Lipids in blood serum of human colorectal cancer patients (negative-ion lipidomics)

Serum from colorectal cancer patients at stages I to IV was analysed as part of a study comparing their blood with their visceral and subcutaneous fat. Lipids were separated by reversed-phase liquid chromatography and detected by high-resolution mass spectrometry in negative-ion mode. This mode picks up acidic lipids such as phosphatidylinositols, free fatty acids and sulfated sterols, and it sees phosphatidylcholines and sphingomyelins as adducts with anions from the mobile phase.

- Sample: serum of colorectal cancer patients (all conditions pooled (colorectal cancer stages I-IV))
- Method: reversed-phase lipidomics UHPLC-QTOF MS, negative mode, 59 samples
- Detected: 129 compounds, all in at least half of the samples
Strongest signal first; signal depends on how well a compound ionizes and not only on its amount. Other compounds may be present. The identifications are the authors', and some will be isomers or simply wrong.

- PC 34:2
- PC 34:1
- PC 36:4
- PC 36:2
- SM 34:1;O2
- LPC 16:0
- PC 38:4
- PC 36:3
- Cholesterol sulfate
- SM 42:2;O2
- PC 36:1
- PC 38:3
- PI 38:4
- SM 36:1;O2
- SM 40:1;O2
- Cer 40:1;O2
- PC 38:5
- PC 36:5
- PC 40:6
- SM 42:3;O2
- Cer 41:1;O2
- SM 34:2;O2
- Cer 42:2;O2
- LPC 18:2
- FA 18:1
- SM 42:1;O2
- SM 38:1;O2
- SM 32:1;O2
- LPC 18:1
- PC 32:0
- PC 32:1
- SM 40:2;O2
- SM 41:1;O2
- Cer 34:1;O2
- PC P-36:3
- PE P-38:4
- PE 38:4
- PC P-38:4
- SM 33:1;O2
- PC P-36:4
- SM 41:2;O2
- PE P-36:4
- PE 36:2
- FA 18:2
- PC P-34:2
- Cer 38:1;O2
- PC 35:2
- PI 36:2
- PE 38:6
- GlcCer 34:1;O2
- PC 38:6
- GlcCer 42:1;O2
- SM 34:0
- PE P-38:5
- PC 40:5
- GlcCer 42:2
- PC 37:4
- SM 38:2;O2
- GlcCer 40:1;O2
- PI 36:4
- PE P-38:6
- Cer 36:1;O2
- SM 36:2;O2
- PC 32:2
- PE 36:4
- PC P-34:0
- PE P-40:6
- PC 33:1
- PI 38:3
- PC 34:0
- Cer 40:2;O2
- PC P-34:1
- PC 33:2
- PS P-34:0
- PE 38:1
- SM 43:2;O2
- PC 38:2
- PE 40:4
- PE P-36:2
- PI 34:2
- PC 40:4
- PI 36:1
- GlcCer 41:1;O2
- PC P-38:5
- PE 34:2
- Cer 39:1;O2
- PE P-34:2
- PI 34:1
- PE 38:5
- LPE 18:2
- PE P-40:7
- PC P-38:0
- PC P-32:0
- PC 30:0
- LPC 20:3
- PC P-36:0
- PC 34:4
- LPC 16:1
- LPE 20:4
- SM 36:0;O2
- PE 34:1
- Cer 34:2;O2
- Cer 32:1;O2
- SM 32:2;O2
- Cer 34:0;O2
- PE 36:3
- PE P-40:5
- PC P-40:4
- PI 40:6
- LPE 16:0
- SM 40:3;O2
- FA 20:4
- PC P-36:1
- PE P-34:1
- LPE 22:6
- GlcCer 38:1;O2
- PC P-42:4
- PI 38:5
- FA 16:1
- PE P-36:1
- SM 40:0;O2
- PI 36:3
- PE P-38:3
- PC 40:8
- PE 44:3
- PE P-36:5
- PE P-40:4
- LPC 14:0
- PI 32:1

Phosphatidylcholines and sphingomyelins top the list, with PC 34:2, PC 34:1 and SM 34:1;O2 prominent. Lipids seen mainly in this mode include cholesterol sulfate, phosphatidylinositols such as PI 38:4, and free oleic and linoleic acids. Ceramides and glucosylceramides are also detected across a range of chain lengths. The 59 serum samples come from a study of 50 patients, so some are likely repeats from the same people.